Arabidopsis thaliana At1g06070 – BZIP domain-containing protein

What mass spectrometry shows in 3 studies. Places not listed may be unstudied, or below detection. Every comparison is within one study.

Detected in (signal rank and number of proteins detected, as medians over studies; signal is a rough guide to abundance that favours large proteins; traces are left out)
- seedling — no. 3000 of 5000 (1 study)
- cell suspension culture — no. 3000 of 4800 (1 study)

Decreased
- 48 h white light vs 0 h (etiolated), in whole seedlings of Arabidopsis thaliana Col-0 grown 3 days in the dark: 2.2x (n=3)
- 72 h white light vs 0 h (etiolated), in whole seedlings of Arabidopsis thaliana Col-0 grown 3 days in the dark: 1.6x (n=3)
- 96 h white light vs 0 h (etiolated), in whole seedlings of Arabidopsis thaliana Col-0 grown 3 days in the dark: 1.9x (n=3)
- carbon starvation vs control with carbon, in atg7 knockout, in Arabidopsis thaliana plants: 6.5x (n=4)
- carbon starvation vs control with carbon, in atg8 nine-gene mutant, in Arabidopsis thaliana plants: 4.7x (n=4)